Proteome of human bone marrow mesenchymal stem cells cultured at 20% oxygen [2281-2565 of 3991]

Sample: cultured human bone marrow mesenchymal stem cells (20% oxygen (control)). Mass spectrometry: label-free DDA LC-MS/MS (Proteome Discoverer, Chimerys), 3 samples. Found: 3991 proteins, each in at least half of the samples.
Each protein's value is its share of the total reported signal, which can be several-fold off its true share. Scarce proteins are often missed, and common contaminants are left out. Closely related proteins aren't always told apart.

sn-1-specific diacylglycerol lipase ABHD11 (ABHD11) [Q8NFV4]: 19 ppm; E3 ubiquitin-protein ligase SMURF2 (SMURF2) [Q9HAU4]: 19 ppm; Cytochrome c oxidase subunit NDUFA4 (NDUFA4) [O00483]: 19 ppm; tRNA (32-2'-O)-methyltransferase regulator THADA (THADA) [Q6YHU6]: 18 ppm; Guanylate kinase (GUK1) [Q16774]: 18 ppm; Conserved oligomeric Golgi complex subunit 1 (COG1) [Q8WTW3]: 18 ppm; Large ribosomal subunit protein uL22m (MRPL22) [Q9NWU5]: 18 ppm; Trafficking protein particle complex subunit 4 (TRAPPC4) [Q9Y296]: 18 ppm; Translin-associated protein X (TSNAX) [Q99598]: 18 ppm; Vacuolar protein-sorting-associated protein 25 (VPS25) [Q9BRG1]: 18 ppm; Golgin subfamily A member 5 (GOLGA5) [Q8TBA6]: 18 ppm; Ubiquitin-conjugating enzyme E2 D3 (UBE2D3) [P61077]: 18 ppm; Arfaptin-1 (ARFIP1) [P53367]: 18 ppm; Charged multivesicular body protein 3 (CHMP3) [Q9Y3E7]: 18 ppm; Transportin-3 (TNPO3) [Q9Y5L0]: 18 ppm; V-type proton ATPase 116 kDa subunit a 2 (ATP6V0A2) [Q9Y487]: 18 ppm; Synaptosomal-associated protein 23 (SNAP23) [O00161]: 18 ppm; Gamma-tubulin complex component 2 (TUBGCP2) [Q9BSJ2]: 18 ppm; E3 ubiquitin-protein ligase Midline-1 (MID1) [O15344]: 18 ppm; Carboxymethylenebutenolidase homolog (CMBL) [Q96DG6]: 18 ppm; Conserved oligomeric Golgi complex subunit 8 (COG8) [Q96MW5]: 18 ppm; Thymidine phosphorylase (TYMP) [P19971]: 18 ppm; Arf-GAP domain and FG repeat-containing protein 1 (AGFG1) [P52594]: 18 ppm; Glycerol kinase (GK) [P32189]: 18 ppm; Large ribosomal subunit protein bL19m (MRPL19) [P49406]: 18 ppm; Histone-binding protein RBBP7 (RBBP7) [Q16576]: 18 ppm; General transcription factor 3C polypeptide 4 (GTF3C4) [Q9UKN8]: 18 ppm.
HLA class II histocompatibility antigen, DRB1 beta chain (HLA-DRB1) [P01911]: 18 ppm; Gasdermin-D (GSDMD) [P57764]: 17 ppm; Aspartyl aminopeptidase (DNPEP) [Q9ULA0]: 17 ppm; Acyl-CoA-binding domain-containing protein 5 (ACBD5) [Q5T8D3]: 17 ppm; ADP-dependent glucokinase (ADPGK) [Q9BRR6]: 17 ppm; Serum paraoxonase/arylesterase 2 (PON2) [Q15165]: 17 ppm; Exocyst complex component 2 (EXOC2) [Q96KP1]: 17 ppm; ATP-dependent clpX-like chaperone, mitochondrial (CLPX) [O76031]: 17 ppm; Biglycan (BGN) [P21810]: 17 ppm; Septin-10 (SEPTIN10) [Q9P0V9]: 17 ppm; DNA-directed RNA polymerase II subunit RPB4 (POLR2D) [O15514]: 17 ppm; Immunoglobulin superfamily containing leucine-rich repeat protein (ISLR) [O14498]: 17 ppm; Suppressor of SWI4 1 homolog (PPAN) [Q9NQ55]: 17 ppm; Uncharacterized protein KIAA2013 (KIAA2013) [Q8IYS2]: 17 ppm; Proteasome activator complex subunit 4 (PSME4) [Q14997]: 17 ppm; Eukaryotic translation initiation factor 1b (EIF1B) [O60739]: 17 ppm; Arf-GAP with coiled-coil, ANK repeat and PH domain-containing protein 2 (ACAP2) [Q15057]: 17 ppm; Ras-related protein Rab-31 (RAB31) [Q13636]: 17 ppm; Mucosa-associated lymphoid tissue lymphoma translocation protein 1 (MALT1) [Q9UDY8]: 17 ppm; Cytochrome c oxidase subunit 7A2-like, mitochondrial (COX7A2L) [O14548]: 17 ppm; Cytosolic phospholipase A2 (PLA2G4A) [P47712]: 17 ppm; Endoplasmic reticulum-Golgi intermediate compartment protein 2 (ERGIC2) [Q96RQ1]: 17 ppm; Nucleolysin TIAR (TIAL1) [Q01085]: 17 ppm; U5 small nuclear ribonucleoprotein 40 kDa protein (SNRNP40) [Q96DI7]: 17 ppm; PHD finger-like domain-containing protein 5A (PHF5A) [Q7RTV0]: 17 ppm; Glutathione peroxidase 1 (GPX1) [P07203]: 17 ppm; Ubiquitin-like protein 4A (UBL4A) [P11441]: 17 ppm.
Ubiquitin-conjugating enzyme E2 Z (UBE2Z) [Q9H832]: 17 ppm; Disintegrin and metalloproteinase domain-containing protein 15 (ADAM15) [Q13444]: 17 ppm; N-alpha-acetyltransferase 35, NatC auxiliary subunit (NAA35) [Q5VZE5]: 17 ppm; Lysophospholipase-like protein 1 (LYPLAL1) [Q5VWZ2]: 17 ppm; Metastasis-associated protein MTA2 (MTA2) [O94776]: 17 ppm; Rab11 family-interacting protein 5 (RAB11FIP5) [Q9BXF6]: 17 ppm; Serpin B8 (SERPINB8) [P50452]: 17 ppm; Vam6/Vps39-like protein (VPS39) [Q96JC1]: 17 ppm; Vesicle-associated membrane protein-associated protein B/C (VAPB) [O95292]: 17 ppm; Protein HGH1 homolog (HGH1) [Q9BTY7]: 17 ppm; TBC1 domain family member 9 (TBC1D9) [Q6ZT07]: 17 ppm; Haloacid dehalogenase-like hydrolase domain-containing protein 2 (HDHD2) [Q9H0R4]: 17 ppm; Kinesin-associated protein 3 (KIFAP3) [Q92845]: 17 ppm; Procollagen C-endopeptidase enhancer 1 (PCOLCE) [Q15113]: 17 ppm; Glutamine synthetase (GLUL) [P15104]: 17 ppm; Polyadenylate-binding protein 2 (PABPN1) [Q86U42]: 17 ppm; Ankyrin repeat domain-containing protein 13A (ANKRD13A) [Q8IZ07]: 17 ppm; Tetratricopeptide repeat protein 4 (TTC4) [O95801]: 17 ppm; Host cell factor 1 (HCFC1) [P51610]: 17 ppm; Ubiquitin-protein ligase E3A (UBE3A) [Q05086]: 17 ppm; B-cell receptor-associated protein 29 (BCAP29) [Q9UHQ4]: 17 ppm; RILP-like protein 1 (RILPL1) [Q5EBL4]: 17 ppm; Rab-like protein 6 (RABL6) [Q3YEC7]: 17 ppm; Ubiquitin-conjugating enzyme E2 S (UBE2S) [Q16763]: 17 ppm; Arylsulfatase A (ARSA) [P15289]: 17 ppm; Zinc finger protein-like 1 (ZFPL1) [O95159]: 17 ppm; RNA-binding protein with serine-rich domain 1 (RNPS1) [Q15287]: 17 ppm.
SEC14-like protein 1 (SEC14L1) [Q92503]: 16 ppm; Beta-catenin-like protein 1 (CTNNBL1) [Q8WYA6]: 16 ppm; Leucine zipper transcription factor-like protein 1 (LZTFL1) [Q9NQ48]: 16 ppm; Polyadenylate-binding protein-interacting protein 1 (PAIP1) [Q9H074]: 16 ppm; Large ribosomal subunit protein mL45 (MRPL45) [Q9BRJ2]: 16 ppm; Lysophosphatidic acid phosphatase type 6 (ACP6) [Q9NPH0]: 16 ppm; Rho guanine nucleotide exchange factor 2 (ARHGEF2) [Q92974]: 16 ppm; Chromobox protein homolog 1 (CBX1) [P83916]: 16 ppm; Epsin-1 (EPN1) [Q9Y6I3]: 16 ppm; AP2-associated protein kinase 1 (AAK1) [Q2M2I8]: 16 ppm; N(G),N(G)-dimethylarginine dimethylaminohydrolase 1 (DDAH1) [O94760]: 16 ppm; Transmembrane 9 superfamily member 1 (TM9SF1) [O15321]: 16 ppm; Phosphatidylinositol-3,5-bisphosphate 3-phosphatase MTMR6 (MTMR6) [Q9Y217]: 16 ppm; 26S proteasome non-ATPase regulatory subunit 10 (PSMD10) [O75832]: 16 ppm; Replication protein A 70 kDa DNA-binding subunit (RPA1) [P27694]: 16 ppm; Histone deacetylase 1 (HDAC1) [Q13547]: 16 ppm; Carnitine O-palmitoyltransferase 2, mitochondrial (CPT2) [P23786]: 16 ppm; GTP-binding protein Rit1 (RIT1) [Q92963]: 16 ppm; Carboxypeptidase Q (CPQ) [Q9Y646]: 16 ppm; Anoctamin-10 (ANO10) [Q9NW15]: 16 ppm; Nucleolar complex protein 3 homolog (NOC3L) [Q8WTT2]: 16 ppm; Bleomycin hydrolase (BLMH) [Q13867]: 16 ppm; Vacuolar protein sorting-associated protein 52 homolog (VPS52) [Q8N1B4]: 16 ppm; E3 ubiquitin-protein ligase TRIM21 (TRIM21) [P19474]: 16 ppm; Isochorismatase domain-containing protein 2 (ISOC2) [Q96AB3]: 16 ppm; Integrator complex subunit 1 (INTS1) [Q8N201]: 16 ppm; Adenosine 5'-monophosphoramidase HINT2 (HINT2) [Q9BX68]: 16 ppm.
Lactadherin (MFGE8) [Q08431]: 16 ppm; Prenylated Rab acceptor protein 1 (RABAC1) [Q9UI14]: 16 ppm; DAZ-associated protein 1 (DAZAP1) [Q96EP5]: 16 ppm; U4/U6 small nuclear ribonucleoprotein Prp31 (PRPF31) [Q8WWY3]: 16 ppm; Sister chromatid cohesion protein PDS5 homolog B (PDS5B) [Q9NTI5]: 16 ppm; WD repeat-containing protein 26 (WDR26) [Q9H7D7]: 16 ppm; Bystin (BYSL) [Q13895]: 16 ppm; ATP-binding cassette sub-family D member 1 (ABCD1) [P33897]: 16 ppm; Pleckstrin homology-like domain family B member 2 (PHLDB2) [Q86SQ0]: 16 ppm; Leucine-rich repeat-containing protein 14 (LRRC14) [Q15048]: 16 ppm; Interferon-induced protein with tetratricopeptide repeats 5 (IFIT5) [Q13325]: 16 ppm; CD63 antigen (CD63) [P08962]: 16 ppm; Histone-lysine N-methyltransferase SETD7 (SETD7) [Q8WTS6]: 16 ppm; Multidrug resistance-associated protein 1 (ABCC1) [P33527]: 15 ppm; Polynucleotide 5'-hydroxyl-kinase NOL9 (NOL9) [Q5SY16]: 15 ppm; Leucine zipper protein 1 (LUZP1) [Q86V48]: 15 ppm; Stomatin (STOM) [P27105]: 15 ppm; Mitogen-activated protein kinase 14 (MAPK14) [Q16539]: 15 ppm; Splicing factor 3A subunit 2 (SF3A2) [Q15428]: 15 ppm; Cysteine desulfurase (NFS1) [Q9Y697]: 15 ppm; Sphingolipid delta(4)-desaturase DES1 (DEGS1) [O15121]: 15 ppm; Leucyl-cystinyl aminopeptidase (LNPEP) [Q9UIQ6]: 15 ppm; Serine/threonine-protein phosphatase 6 catalytic subunit (PPP6C) [O00743]: 15 ppm; Adenylate kinase 4, mitochondrial (AK4) [P27144]: 15 ppm; FYVE and coiled-coil domain-containing protein 1 (FYCO1) [Q9BQS8]: 15 ppm; Citron Rho-interacting kinase (CIT) [O14578]: 15 ppm; CTTNBP2 N-terminal-like protein (CTTNBP2NL) [Q9P2B4]: 15 ppm.
Proteasome assembly chaperone 3 (PSMG3) [Q9BT73]: 15 ppm; Acetoacetyl-CoA synthetase (AACS) [Q86V21]: 15 ppm; Methionine-R-sulfoxide reductase B3 (MSRB3) [Q8IXL7]: 15 ppm; Mitogen-activated protein kinase kinase kinase kinase 5 (MAP4K5) [Q9Y4K4]: 15 ppm; EH domain-binding protein 1-like protein 1 (EHBP1L1) [Q8N3D4]: 15 ppm; HLA class II histocompatibility antigen gamma chain (CD74) [P04233]: 15 ppm; Alpha-1,6-mannosyl-glycoprotein 2-beta-N-acetylglucosaminyltransferase (MGAT2) [Q10469]: 15 ppm; CUGBP Elav-like family member 1 (CELF1) [Q92879]: 15 ppm; Plasma membrane calcium-transporting ATPase 1 (ATP2B1) [P20020]: 15 ppm; Protein LSM12 (LSM12) [Q3MHD2]: 15 ppm; Vitamin K epoxide reductase complex subunit 1 (VKORC1) [Q9BQB6]: 15 ppm; Phosphopantothenate--cysteine ligase (PPCS) [Q9HAB8]: 15 ppm; Rab GTPase-activating protein 1 (RABGAP1) [Q9Y3P9]: 15 ppm; 5'-AMP-activated protein kinase subunit gamma-1 (PRKAG1) [P54619]: 15 ppm; Structural maintenance of chromosomes flexible hinge domain-containing protein 1 (SMCHD1) [A6NHR9]: 15 ppm; Small ribosomal subunit protein mS23 (MRPS23) [Q9Y3D9]: 15 ppm; Periodic tryptophan protein 1 homolog (PWP1) [Q13610]: 15 ppm; Mineralization regulator ANKH (ANKH) [Q9HCJ1]: 15 ppm; Signal transducing adapter molecule 1 (STAM) [Q92783]: 15 ppm; Prolyl 4-hydroxylase subunit alpha-3 (P4HA3) [Q7Z4N8]: 15 ppm; Tyrosine-protein phosphatase non-receptor type 12 (PTPN12) [Q05209]: 15 ppm; Inactive tyrosine-protein kinase PEAK1 (PEAK1) [Q9H792]: 15 ppm; HLA class II histocompatibility antigen, DR alpha chain (HLA-DRA) [P01903]: 15 ppm; Ribonucleoside-diphosphate reductase subunit M2 B (RRM2B) [Q7LG56]: 15 ppm; 1-acyl-sn-glycerol-3-phosphate acyltransferase epsilon (AGPAT5) [Q9NUQ2]: 15 ppm; Mitochondrial glutamate carrier 1 (SLC25A22) [Q9H936]: 15 ppm; Afamin (AFM) [P43652]: 15 ppm.
RNA-binding protein NOB1 (NOB1) [Q9ULX3]: 15 ppm; Peflin (PEF1) [Q9UBV8]: 15 ppm; Calcium/calmodulin-dependent protein kinase type II subunit gamma (CAMK2G) [Q13555]: 15 ppm; SAP domain-containing ribonucleoprotein (SARNP) [P82979]: 15 ppm; Steroid receptor RNA activator 1 (SRA1) [Q9HD15]: 15 ppm; Poliovirus receptor (PVR) [P15151]: 15 ppm; Transcription factor A, mitochondrial (TFAM) [Q00059]: 15 ppm; Sorbin and SH3 domain-containing protein 2 (SORBS2) [O94875]: 15 ppm; EGF domain-specific O-linked N-acetylglucosamine transferase (EOGT) [Q5NDL2]: 15 ppm; Acyl-coenzyme A thioesterase 13 (ACOT13) [Q9NPJ3]: 15 ppm; Serine/threonine-protein phosphatase 2A 56 kDa regulatory subunit epsilon isoform (PPP2R5E) [Q16537]: 15 ppm; U2 small nuclear ribonucleoprotein B'' (SNRPB2) [P08579]: 15 ppm; pre-rRNA 2'-O-ribose RNA methyltransferase FTSJ3 (FTSJ3) [Q8IY81]: 15 ppm; Histone PARylation factor 1 (HPF1) [Q9NWY4]: 15 ppm; NFU1 iron-sulfur cluster scaffold homolog, mitochondrial (NFU1) [Q9UMS0]: 15 ppm; Major facilitator superfamily domain-containing protein 10 (MFSD10) [Q14728]: 15 ppm; Small ribosomal subunit protein bS1m (MRPS28) [Q9Y2Q9]: 15 ppm; Rho guanine nucleotide exchange factor 40 (ARHGEF40) [Q8TER5]: 15 ppm; Small ribosomal subunit protein uS2m (MRPS2) [Q9Y399]: 15 ppm; Protein phosphatase 1 regulatory subunit 21 (PPP1R21) [Q6ZMI0]: 15 ppm; Galactosylgalactosylxylosylprotein 3-beta-glucuronosyltransferase 3 (B3GAT3) [O94766]: 15 ppm; U3 small nucleolar ribonucleoprotein protein IMP4 (IMP4) [Q96G21]: 14 ppm; ER membrane protein complex subunit 5 (MMGT1) [Q8N4V1]: 14 ppm; Branched-chain-amino-acid aminotransferase, mitochondrial (BCAT2) [O15382]: 14 ppm; Large ribosomal subunit protein mL62 (MRPL58) [Q14197]: 14 ppm; Propionyl-CoA carboxylase alpha chain, mitochondrial (PCCA) [P05165]: 14 ppm; ELMO domain-containing protein 2 (ELMOD2) [Q8IZ81]: 14 ppm.
SERPINE1 mRNA-binding protein 1 (SERBP1) [Q8NC51]: 14 ppm; E3 ubiquitin-protein ligase BRE1B (RNF40) [O75150]: 14 ppm; 5'-3' exoribonuclease 1 (XRN1) [Q8IZH2]: 14 ppm; EKC/KEOPS complex subunit TP53RK (TP53RK) [Q96S44]: 14 ppm; Glycosyltransferase 8 domain-containing protein 2 (GLT8D2) [Q9H1C3]: 14 ppm; Transcription elongation factor A protein 1 (TCEA1) [P23193]: 14 ppm; Porphobilinogen deaminase (HMBS) [P08397]: 14 ppm; Pescadillo homolog (PES1) [O00541]: 14 ppm; Ribose-phosphate pyrophosphokinase 2 (PRPS2) [P11908]: 14 ppm; Lysophosphatidylcholine acyltransferase 1 (LPCAT1) [Q8NF37]: 14 ppm; 2-aminoethanethiol dioxygenase (ADO) [Q96SZ5]: 14 ppm; Translation initiation factor eIF2B subunit gamma (EIF2B3) [Q9NR50]: 14 ppm; F-box only protein 22 (FBXO22) [Q8NEZ5]: 14 ppm; Carbonyl reductase [NADPH] 3 (CBR3) [O75828]: 14 ppm; Serine/threonine-protein phosphatase 2B catalytic subunit beta isoform (PPP3CB) [P16298]: 14 ppm; Translation initiation factor eIF2B subunit delta (EIF2B4) [Q9UI10]: 14 ppm; E3 ubiquitin-protein ligase listerin (LTN1) [O94822]: 14 ppm; eIF-2-alpha kinase GCN2 (EIF2AK4) [Q9P2K8]: 14 ppm; Rab GTPase-binding effector protein 2 (RABEP2) [Q9H5N1]: 14 ppm; Protein GOLM2 (GOLM2) [Q6P4E1]: 14 ppm; BH3-interacting domain death agonist (BID) [P55957]: 14 ppm; Cytochrome c oxidase assembly protein COX20, mitochondrial (COX20) [Q5RI15]: 14 ppm; Echinoderm microtubule-associated protein-like 1 (EML1) [O00423]: 14 ppm; Nuclear pore complex protein Nup98-Nup96 (NUP98) [P52948]: 14 ppm; Vacuolar protein sorting-associated protein 11 homolog (VPS11) [Q9H270]: 14 ppm; Nuclear pore glycoprotein p62 (NUP62) [P37198]: 14 ppm; Mothers against decapentaplegic homolog 4 (SMAD4) [Q13485]: 14 ppm.
Glycogen phosphorylase, muscle form (PYGM) [P11217]: 14 ppm; Secretory carrier-associated membrane protein 2 (SCAMP2) [O15127]: 14 ppm, detected in 2 of 3; GRB10-interacting GYF protein 2 (GIGYF2) [Q6Y7W6]: 14 ppm; Regulator of G-protein signaling 10 (RGS10) [O43665]: 14 ppm; Peroxisomal membrane protein 2 (PXMP2) [Q9NR77]: 14 ppm; Glycogen debranching enzyme (AGL) [P35573]: 14 ppm; TBC1 domain family member 9B (TBC1D9B) [Q66K14]: 14 ppm; Aminoacylase-1 (ACY1) [Q03154]: 14 ppm; Phosphorylase b kinase gamma catalytic chain, liver/testis isoform (PHKG2) [P15735]: 14 ppm; Endophilin-B2 (SH3GLB2) [Q9NR46]: 14 ppm; TP53-binding protein 1 (TP53BP1) [Q12888]: 14 ppm; Double-strand break repair protein MRE11 (MRE11) [P49959]: 14 ppm; Ubiquitin carboxyl-terminal hydrolase MINDY-3 (MINDY3) [Q9H8M7]: 14 ppm; Selenoprotein S (SELENOS) [Q9BQE4]: 14 ppm; Brain acid soluble protein 1 (BASP1) [P80723]: 14 ppm; Transmembrane emp24 domain-containing protein 3 (TMED3) [Q9Y3Q3]: 14 ppm; Oxysterol-binding protein-related protein 8 (OSBPL8) [Q9BZF1]: 14 ppm; DNA-directed RNA polymerases I and III subunit RPAC1 (POLR1C) [O15160]: 14 ppm; Cell division cycle and apoptosis regulator protein 1 (CCAR1) [Q8IX12]: 14 ppm; Sorting nexin-27 (SNX27) [Q96L92]: 14 ppm; MOB kinase activator 2 (MOB2) [Q70IA6]: 14 ppm; Serine/threonine-protein kinase 10 (STK10) [O94804]: 14 ppm; Phosphofurin acidic cluster sorting protein 1 (PACS1) [Q6VY07]: 14 ppm; Ras-related protein Ral-A (RALA) [P11233]: 14 ppm; RUS family member 1 (RUSF1) [Q96GQ5]: 14 ppm; FAS-associated factor 1 (FAF1) [Q9UNN5]: 14 ppm; CD2-associated protein (CD2AP) [Q9Y5K6]: 14 ppm.
Abscission/NoCut checkpoint regulator (ZFYVE19) [Q96K21]: 14 ppm; Thioredoxin-related transmembrane protein 2 (TMX2) [Q9Y320]: 13 ppm; TBC1 domain family member 17 (TBC1D17) [Q9HA65]: 13 ppm; MKI67 FHA domain-interacting nucleolar phosphoprotein (NIFK) [Q9BYG3]: 13 ppm; Muscleblind-like protein 1 (MBNL1) [Q9NR56]: 13 ppm; Striatin-interacting protein 1 (STRIP1) [Q5VSL9]: 13 ppm; Cold-inducible RNA-binding protein (CIRBP) [Q14011]: 13 ppm; Guanine nucleotide-exchange factor SEC12 (PREB) [Q9HCU5]: 13 ppm; Sepiapterin reductase (SPR) [P35270]: 13 ppm; Rab-like protein 3 (RABL3) [Q5HYI8]: 13 ppm; Integrin-linked kinase-associated serine/threonine phosphatase 2C (ILKAP) [Q9H0C8]: 13 ppm; Sorting nexin-4 (SNX4) [O95219]: 13 ppm; Versican core protein (VCAN) [P13611]: 13 ppm; Dihydroxyacetone phosphate acyltransferase (GNPAT) [O15228]: 13 ppm; ADP-ribosyl cyclase/cyclic ADP-ribose hydrolase 2 (BST1) [Q10588]: 13 ppm; Glutaryl-CoA dehydrogenase, mitochondrial (GCDH) [Q92947]: 13 ppm; Branched-chain alpha-ketoacid dehydrogenase kinase (BCKDK) [O14874]: 13 ppm; Stimulator of interferon genes protein (STING1) [Q86WV6]: 13 ppm; RWD domain-containing protein 1 (RWDD1) [Q9H446]: 13 ppm; Phosphoribosyl pyrophosphate synthase-associated protein 1 (PRPSAP1) [Q14558]: 13 ppm; Ubiquitin-like modifier-activating enzyme 7 (UBA7) [P41226]: 13 ppm; Switch-associated protein 70 (SWAP70) [Q9UH65]: 13 ppm; RNA-binding protein 12 (RBM12) [Q9NTZ6]: 13 ppm; Protein O-glucosyltransferase 1 (POGLUT1) [Q8NBL1]: 13 ppm; TBC1 domain family member 23 (TBC1D23) [Q9NUY8]: 13 ppm; U6 snRNA-associated Sm-like protein LSm1 (LSM1) [O15116]: 13 ppm; Dynein light chain roadblock-type 2 (DYNLRB2) [Q8TF09]: 13 ppm.
Eukaryotic peptide chain release factor GTP-binding subunit ERF3B (GSPT2) [Q8IYD1]: 13 ppm; Low-density lipoprotein receptor (LDLR) [P01130]: 13 ppm; Sister chromatid cohesion protein PDS5 homolog A (PDS5A) [Q29RF7]: 13 ppm; Glutathione hydrolase 7 (GGT7) [Q9UJ14]: 13 ppm; Core-binding factor subunit beta (CBFB) [Q13951]: 13 ppm; Alpha-N-acetylgalactosaminidase (NAGA) [P17050]: 13 ppm; Small ribosomal subunit protein mS27 (MRPS27) [Q92552]: 13 ppm; Discoidin, CUB and LCCL domain-containing protein 2 (DCBLD2) [Q96PD2]: 13 ppm; TATA element modulatory factor (TMF1) [P82094]: 13 ppm; Hypoxia-inducible factor 1-alpha inhibitor (HIF1AN) [Q9NWT6]: 13 ppm; Stromal membrane-associated protein 2 (SMAP2) [Q8WU79]: 13 ppm; Ubiquitin conjugation factor E4 A (UBE4A) [Q14139]: 13 ppm, detected in 2 of 3; Protein FAM98B (FAM98B) [Q52LJ0]: 13 ppm; Exocyst complex component 6B (EXOC6B) [Q9Y2D4]: 13 ppm; 4-aminobutyrate aminotransferase, mitochondrial (ABAT) [P80404]: 13 ppm.